Title: let-92 Serine/threonine-protein phosphatase 2A catalytic subunit, Caenorhabditis elegans

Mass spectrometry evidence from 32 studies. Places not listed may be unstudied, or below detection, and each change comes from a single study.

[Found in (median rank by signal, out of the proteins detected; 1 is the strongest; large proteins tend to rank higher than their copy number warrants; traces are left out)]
• embryo [rank 270 of 1900 (1 study)]
• whole body [rank 600 of 4700 (9 studies, middle half 460 to 910)]
• dauer larva [rank 580 of 3100 (1 study)]
• larva [rank 620 of 3300 (1 study)]
• whole animal [rank 820 of 4700 (4 studies, 490 to 1100)]
• whole organism [rank 890 of 4500 (5 studies, 600 to 1100)]
• L4 larva [rank 870 of 3800 (2 studies, 730 to 1000)]
• young adult [rank 980 of 4900 (3 studies, 720 to 3300)]
• germline [rank 460 of 720 (1 study)]
• adult worm [rank 820 of 2100 (1 study)]
• gravid adult [rank 1100 of 3400 (1 study)]
• gonad [rank 960 of 2500 (1 study)]
• whole worm [rank 830 of 1400 (1 study)]
• intestine [rank 1200 of 2100 (1 study)]

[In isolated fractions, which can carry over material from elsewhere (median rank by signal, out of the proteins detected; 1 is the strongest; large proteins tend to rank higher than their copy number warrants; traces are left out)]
• whole-animal lysate, insoluble fraction [rank 290 of 2700 (1 study)]
• whole-animal lysate, soluble fraction [rank 420 of 4000 (1 study)]
• whole animal, insoluble fraction [rank 710 of 3900 (1 study)]
• L4 larva, mitochondria [rank 1300 of 5900 (1 study)]

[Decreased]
• added Sip1 vs no added chaperone — soluble fraction of lysate from non-synchronized hsp-17 deletion Caenorhabditis elegans heated at 37 °C — 1.8-fold (n=4)

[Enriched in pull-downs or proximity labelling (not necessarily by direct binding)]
• anti-Lys48-linked polyubiquitin IP vs anti-FLAG control IP — immunoprecipitates from wild-type Caenorhabditis elegans at day 5 of adulthood — 20-fold (n=3)
• TEBP-1::3xFLAG IP vs untagged N2 IP — anti-FLAG immunoprecipitates from benzonase-treated extracts of Caenorhabditis elegans embryos — 2.3-fold (n=4, technical repeats)

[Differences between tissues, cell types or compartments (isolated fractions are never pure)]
• gonad vs intestine, tissue pooled from five worms — Caenorhabditis elegans — 1.6-fold higher (n=4)
• gonad vs intestine — Caenorhabditis elegans — 3-fold higher (n=3)